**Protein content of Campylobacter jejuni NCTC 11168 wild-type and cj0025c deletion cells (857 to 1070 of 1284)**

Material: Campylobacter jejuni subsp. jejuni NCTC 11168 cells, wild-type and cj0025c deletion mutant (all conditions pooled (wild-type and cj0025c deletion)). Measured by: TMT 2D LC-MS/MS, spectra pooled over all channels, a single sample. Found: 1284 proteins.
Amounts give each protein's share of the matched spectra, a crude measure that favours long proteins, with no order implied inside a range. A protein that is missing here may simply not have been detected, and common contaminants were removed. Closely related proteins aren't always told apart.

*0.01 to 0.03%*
aroE (Shikimate 5-dehydrogenase) [Q0PBA5]; cca (Putative multifunctional Cca protein) [Q0PAA1]; ccoN (Cb-type cytochrome C oxidase subunit I) [Q0P8C7]; cdtB (Cytolethal distending toxin B) [Q0PC57]; cdtC (Cytolethal distending toxin C) [Q0PC58]; cfbpC (Putative iron-uptake ABC transport system ATP-binding protein) [Q0PBW6]; cgb (Single domain haemoglobin) [Q0P842]; cipA (Invasion protein CipA) [Q0PAJ4]; Cj0021c (Putative fumarylacetoacetate (FAA) hydrolase family protein) [Q0PCA4]; Cj0067 (Putative amidohydrolase family protein) [Q0PC66]; Cj0085c (Putative amino acid recemase) [Q0PC52]; Cj0119 (Putative hydrolase) [Q0PC18]; Cj0125c (Zinc finger DksA/TraR C4-type domain-containing protein) [Q0PC12]; Cj0145 (Putative TAT (Twin-Arginine Translocation) pathway signal sequence domain protein) [Q0PBZ2]; Cj0153c (Putative rRNA methylase) [Q0PBY4]; Cj0159c (Putative 6-pyruvoyl tetrahydropterin synthase) [Q0PBX8]; Cj0163c (Uncharacterized protein) [Q0PBX4]; Cj0182 (Putative transmembrane transport protein) [Q0PBV7]; Cj0185c (Putative phnA domain protein) [Q0PBV4]; Cj0198c (Helicase-like protein) [Q0PBU1]; Cj0208 (Putative DNA modification methylase (Adenine-specific methyltransferase)) [Q0PBT1]; Cj0225 (Putative acetyltransferase) [Q0PBS9]; Cj0229 (Putative acetyltransferase) [Q0PBS5]; Cj0267c (Putative integral membrane protein) [Q0PBN8]; Cj0270 (Probable tautomerase Cj0270) [Q9PIM5]; Cj0272 (Epoxyqueuosine reductase QueH) [Q0PBN3].
Cj0280 (Sua5 YciO YrdC YwlC family protein) [Q0PBM6]; Cj0315 (Putative HAD-superfamily hydrolase, subfamily IIA) [Q0PBJ4]; Cj0339 (Putative MFS (Major Facilitator Superfamily) transport protein) [Q0PBH0]; Cj0340 (Putative nucleoside hydrolase) [Q0PBG9]; Cj0375 (Putative lipoprotein) [Q0PBD5]; Cj0376 (Putative periplasmic protein) [Q0PBD4]; Cj0447 (Putative NUDIX hydrolase family protein) [Q0PB66]; Cj0455c (Putative membrane protein) [Q0PB58]; Cj0457c (Putative lipoprotein) [Q0PB56]; Cj0485 (Putative oxidoreductase) [Q0PB28]; Cj0499 (Putative histidine triad (HIT) family protein) [Q0PB14]; Cj0504c (Putative oxidoreductase) [Q0PB11]; Cj0507 (Nucleoside triphosphate pyrophosphatase) [Q9PI04]; Cj0519 (Putative rhodanese-like domain protein) [Q0PAZ6]; Cj0520 (Putative membrane protein) [Q0PAZ5]; Cj0524 (Na/Pi-cotransporter protein) [Q0PAZ2]; Cj0539 (DUF2018 family protein) [Q0PAX7]; Cj0608 (Putative outer membrane efflux protein) [Q0PAQ9]; Cj0647 (Putative HAD-superfamily hydrolase) [Q0PAM1]; Cj0649 (Putative OstA family protein) [Q0PAL9]; Cj0667 (Putative S4 domain protein) [Q0PAK7]; Cj0682 (Uncharacterized protein) [Q0PAJ7]; Cj0711 (KH domain-containing protein) [Q0PAG8]; Cj0722c (Putative DNA methylase) [Q0PAF7]; Cj0760 (Metallo-beta-lactamase domain-containing protein) [Q0PAD0]; Cj0761 (Cupin domain-containing protein) [Q0PAC9].
Cj0791c (Putative aminotransferase) [Q0PA99]; Cj0796c (Putative hydrolase) [Q0PA94]; Cj0826 (Putative integral membrane protein) [Q0PA64]; Cj0832c (Putative Na+/H+ antiporter family protein) [Q0PA58]; Cj0842 (Putative lipoprotein) [Q0PA48]; Cj0846 (Uncharacterized metallophosphoesterase Cj0846) [Q9PP77]; Cj0879c (Putative periplasmic protein) [Q0PA18]; Cj0889c (Putative sensory trasnduction histidine kinase) [Q0PA09]; Cj0890c (Putative sensory transduction transcriptional regulator) [Q0PA08]; Cj0901 (Putative amino acid ABC tansporter permease protein) [Q0P9Z7]; Cj0909 (Putative periplasmic protein) [Q0P9Z0]; Cj0941c (Putative permease) [Q0P9V8]; Cj0952c (Putative HAMP containing membrane protein) [Q0P9U7]; Cj0962 (Putative acetyltransferase) [Q0P9T7]; Cj0965c (Putative acyl-CoA thioester hydrolase) [Q0P9T4]; Cj0984 (Uncharacterized protein Cj0984) [P45491]; Cj0990c (Uncharacterized protein Cj0990c) [P45489]; Cj0993c (UPF0763 protein Cj0993c) [Q0P9Q9]; Cj1002c (Putative phosphoglycerate/bisphosphoglycerate mutase) [Q0P9Q0]; Cj1062 (Putative CinA-like protein) [Q0P9J0]; Cj1084c (Putative ATP/GTP-binding protein) [Q0P9H0]; Cj1087c (Putative peptidase) [Q0P9G7]; Cj1100 (Hypothteical protein Cj1100) [Q0P9F4]; Cj1132c (Predicted 3'-5' exonuclease PolB-like domain-containing protein) [Q0P9C2]; Cj1136 (Putative glycosyltransferase) [Q0P9B8]; Cj1138 (Putative glycosyltransferase) [Q0P9B6].
Cj1162c (Putative heavy-metal-associated domain protein) [Q0P994]; Cj1180c (Putative ABC transporter ATP-binding protein) [Q0P976]; Cj1194 (Possible phosphate permease) [Q0P962]; Cj1200 (Putative NLPA family lipoprotein) [Q0P956]; Cj1207c (Putative lipoprotein thiredoxin) [Q0P949]; Cj1217c (Purine nucleoside phosphorylase Cj1217c) [Q9PN78]; Cj1225 (Predicted DNA-binding protein ribbon-helix-helix domain-containing protein) [Q0P931]; Cj1255 (Putative isomerase) [Q0P901]; Cj1258 (Putative phosphotyrosine protein phosphatase) [Q0P8Z8]; Cj1280c (Pseudouridine synthase) [Q0P8X6]; Cj1285c (Chorismate dehydratase) [Q0P8X2]; Cj1306c (DUF2920 family protein) [Q0P8V1]; Cj1320 (Putative aminotransferase (DegT family)) [Q0P8T7]; Cj1329 (Putative sugar-phosphate nucleotide transferase) [Q0P8S9]; Cj1343c (Putative periplasmic protein) [Q0P8R6]; Cj1370 (Putative nucleotide phosphoribosyltransferase) [Q0P8N9]; Cj1388 (Putative endoribonuclease L-PSP) [Q0P8M1]; Cj1405 (Ribosomal silencing factor RsfS) [Q0P8K9]; Cj1406c (Putative periplasmic protein) [Q0P8K8]; Cj1412c (Putative integral membrane protein) [Q0P8K2]; Cj1416c (CTP:phosphoglutamine cytidylyltransferase) [Q0P8J8]; Cj1433c (4Fe-4S cluster-binding domain-containing protein) [Q0P8I1]; Cj1435c (Putative phosphatase) [Q0P8H9]; Cj1436c (L-serine phosphate decarboxylase Cj1436c) [Q0P8H8]; Cj1461 (Putative DNA methylase) [Q0P8F4]; Cj1500 (Putative integral membrane protein) [Q0P8B8].
Cj1514c (Molecular chaperone TorD family protein) [Q0P8A5]; Cj1542 (Putative allophanate hydrolase subunit 1) [Q0P883]; Cj1563c (Putative transcriptional regulator) [Q0P865]; Cj1587c (Putative ABC transporter) [Q0P841]; Cj1639 (NifU protein homolog) [Q0P7Y9]; Cj1642 (Nucleoid-associated protein Cj1642) [Q9PM34]; Cj1648 (Putative ABC transport system periplasmic substrate-binding protein) [Q0P7Y0]; Cj1649 (Putative lipoprotein) [Q0P7X9]; Cj1653c (Putative lipoprotein) [Q0P7X5]; Cj1661 (Possible ABC transport system permease) [Q0P7W8]; Cj1663 (Putative ABC transport system ATP-binding protein) [Q0P7W6]; Cj1668c (Putative periplasmic protein) [Q0P7W1]; Cj1679 (Uncharacterized protein) [Q0P7V1]; Cj1715 (Putative acetyltransferase) [Q0P7R6]; cmeR (Transcriptional regulator CmeR) [Q0PBE2]; cmoB (tRNA U34 carboxymethyltransferase) [Q0P9S6]; coaE (Dephospho-CoA kinase) [Q9PMD9]; coaX (Type III pantothenate kinase) [Q0PBB6]; csrA (Translational regulator CsrA) [Q0P9F1]; ctsD (Putative type II protein secretion system D protein) [Q0P8E3]; ctsE (Putative type II protein secretion system E protein) [Q0P8E6]; cynT (Carbonic anhydrase) [Q0PBR7]; dctA (Putative C4-dicarboxylate transport protein) [Q0P964]; dcuA (Anaerobic C4-dicarboxylate transporter) [Q0PC49]; def (Peptide deformylase) [Q9PIT8]; dprA (DNA processing protein A) [Q0PAN4].
dsbD (Thiol:disulfide interchange protein DsbD) [Q9PHR3]; dut (dUTPase) [Q0P8G4]; engB (Probable GTP-binding protein EngB) [Q9PHL7]; exbB3 (Putative MotA/TolQ/ExbB proton channel family protein) [Q0PC28]; fdhC (Putative formate dehydrogenase, cytochrom B subunit) [Q0P8A9]; flgD (Putative flagellar hook assembly protein) [Q0PC84]; flgG (Flagellar basal-body rod protein) [Q0PAI1]; flgH (Flagellar L-ring protein) [Q9PPM0]; flgK (Putative flagellar hook-associated protein) [Q0P8E9]; fliK (Putative flagellar hook-length control protein) [Q0PC85]; fliN (Flagellar motor switch protein) [Q0PBF8]; fmt (Methionyl-tRNA formyltransferase) [Q9PJ28]; galU (UTP--glucose-1-phosphate uridylyltransferase) [Q0P889]; gmhB (D-glycero-alpha-D-manno-heptose-1,7-bisphosphate 7-phosphatase) [Q6TG07]; hemH (Ferrochelatase) [Q9PI08]; hisH1 (Imidazole glycerol phosphate synthase subunit HisH 1) [Q0P8U2]; hisI (Histidine biosynthesis bifunctional protein HisIE) [Q9PM71]; hslV (ATP-dependent protease subunit HslV) [Q9PHK9]; hydC (Ni/Fe-hydrogenase B-type cytochrome subunit) [Q0P8Z1]; hydD (Putative hydrogenase maturation protease) [Q0P8Z2]; hypF (Carbamoyltransferase) [Q0PAP5]; infA (Translation initiation factor IF-1) [Q9PM85]; ispA (Geranyltranstransferase) [Q0P7Y4]; kdpD (Truncated KdpD protein) [Q0PAK0]; kefB (Putative glutathione-regulated potassium-efflux system protein) [Q0P925]; kpsC (Capsule polysaccharide modification protein) [Q0P8K0].
kpsT (Capsule polysaccharide export ATP-binding protein) [Q0P8G8]; lnt (Apolipoprotein N-acyltransferase) [Q9PNJ9]; lolA (Outer-membrane lipoprotein carrier protein) [Q9PNZ0]; lpxB (Lipid-A-disaccharide synthase) [Q9PIK8]; lpxK (Tetraacyldisaccharide 4'-kinase) [Q9PPA9]; mnmC (tRNA 5-methylaminomethyl-2-thiouridine biosynthesis bifunctional protein MnmC) [Q9PN30]; moaC (Cyclic pyranopterin monophosphate synthase) [Q9PIP3]; mobB (Putative molybdopterin-guanine dinucleotide biosynthesis protein) [Q0PA49]; modC (Putative molybdenum transport ATP-binding protein) [Q0PBK9]; msrP (Protein-methionine-sulfoxide reductase catalytic subunit MsrP) [Q9PIC3]; murI (Glutamate racemase) [Q9PM24]; mutY (A/G-specific adenine glycosylase) [Q0P808]; napD (NapD protein homolog) [Q0PAA5]; nssR (Transcriptional regulator) [Q0PB47]; nuoM (NADH dehydrogenase I chain M) [Q0P861]; pdxA (4-hydroxythreonine-4-phosphate dehydrogenase) [Q9PN58]; pglB (Undecaprenyl-diphosphooligosaccharide--protein glycotransferase) [Q0P9C8]; pglC (Undecaprenyl phosphate N,N'-diacetylbacillosamine 1-phosphate transferase) [Q0P9D0]; pglG (Putative integral membrane protein) [Q0P9D5]; pglI (GalNAc(5)-diNAcBac-PP-undecaprenol beta-1,3-glucosyltransferase) [Q0P9C6]; pglJ (N-acetylgalactosamine-N,N'-diacetylbacillosaminyl-diphospho-undecaprenol 4-alpha-N-acetylgalactosaminyltransferase) [Q0P9C7]; plsC (Putative 1-acyl-SN-glycerol-3-phosphate acyltransferase) [Q0PAZ9]; priA (Putative primosomal protein N') [Q0PAJ5]; proB (Glutamate 5-kinase) [Q9PJ29]; proC (Pyrroline-5-carboxylate reductase) [Q0P9H8]; pseF (Pseudaminic acid cytidylyltransferase) [Q0P8U6].
purS (Phosphoribosylformylglycinamidine (FGAM) synthase) [Q0PB02]; purU (Formyltetrahydrofolate deformylase) [Q0PAA0]; pyrF (Orotidine 5'-phosphate decarboxylase) [Q9PIC1]; queA (S-adenosylmethionine:tRNA ribosyltransferase-isomerase) [Q9PHT9]; queC (7-cyano-7-deazaguanine synthase) [P0C634]; queE (7-carboxy-7-deazaguanine synthase) [Q0PBX7]; queF (NADPH-dependent 7-cyano-7-deazaguanine reductase) [Q9PLV4]; rbfA (Ribosome-binding factor A) [Q9PIZ0]; rdxA (Nitroreductase) [Q0P9I8]; ribD (Riboflavin-specific deaminase/reductase) [Q0P806]; rlmH (Ribosomal RNA large subunit methyltransferase H) [Q9PJ01]; rpoN (RNA polymerase sigma-54 factor) [Q0PAK4]; rsmG (Ribosomal RNA small subunit methyltransferase G) [Q9PNU3]; rsmH (Ribosomal RNA small subunit methyltransferase H) [Q9PPL4]; ruvA (Holliday junction branch migration complex subunit RuvA) [Q9PPC1]; secY (Protein translocase subunit SecY) [Q0P7U3]; selD (Selenide, water dikinase) [Q9PMF9]; thiL (Putative thiamin-monophosphate kinase) [Q0P8F7]; thrB (Homoserine kinase) [Q9PIZ3]; tilS (tRNA(Ile)-lysidine synthase) [Q9PMK7]; tlyA (Putative haemolysin) [Q0PAS9]; tmk (Thymidylate kinase) [Q9PPF3]; trmA (tRNA/tmRNA (uracil-C(5))-methyltransferase) [Q9PP92]; trmD (tRNA (guanine-N(1)-)-methyltransferase) [Q9PPJ4]; trpC (Indole-3-glycerol phosphate synthase) [Q9PI11]; trpE (Putative anthranilate synthase component I) [Q0PBG4].
trpF (N-(5'-phosphoribosyl)anthranilate isomerase) [Q9PIF3]; tyrA (Putative prephenate dehydrogenase) [Q0PC07]; ubiA (Putative 4-hydroxybenzoate octaprenyltransferase) [Q0PBX3]; ubiX (Flavin prenyltransferase UbiX) [Q9PPF1]; uvrC (UvrABC system protein C) [Q9PN51]; zupT (Zinc transporter ZupT) [Q9PIN2].